**Rattus norvegicus Itga2 (Integrin subunit alpha 2) [A0A0G2K470]**

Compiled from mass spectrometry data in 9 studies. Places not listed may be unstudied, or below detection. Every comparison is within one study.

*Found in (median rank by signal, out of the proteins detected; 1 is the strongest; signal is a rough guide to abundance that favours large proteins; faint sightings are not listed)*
* neurointermediate lobe of pituitary  no. 1200 of 7400 (2 studies, 1100 to 1300)
* blood  no. 700 of 1400 (1 study)
* cardiomyocytes  no. 1900 of 4000 (1 study)
* lung  no. 2800 of 7600 (2 studies, 2000 to 3500)
* heart  no. 3800 of 6700 (1 study)

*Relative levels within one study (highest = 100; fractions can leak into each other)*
* lung 100, kidney 33
* angiotumoroids 100, microvascular fragment spheroids 36, tumor cell spheroids 10

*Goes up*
* angiotumoroid (tumor cells plus microvascular fragments) vs tumor cell spheroid, in angiotumoroids of primary rat breast tumor cells co-cultured with adipose-derived microvascular fragments in low-attachment culture vs spheroids of primary rat breast tumor cells grown in low-attachment culture: 10-fold (n=4)
* angiotumoroid (tumor cells plus microvascular fragments) vs microvascular fragment spheroid, in angiotumoroids of primary rat breast tumor cells co-cultured with adipose-derived microvascular fragments in low-attachment culture vs spheroids of rat adipose-derived microvascular fragments grown in low-attachment culture: 2.8-fold (n=4)
* Tbx18 transduction vs GFP transduction, in neonatal rat ventricular myocytes in culture: 1.7-fold (n=5)

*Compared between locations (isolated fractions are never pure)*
* lung vs kidney, in Rattus norvegicus: 2.8-fold higher (n=4)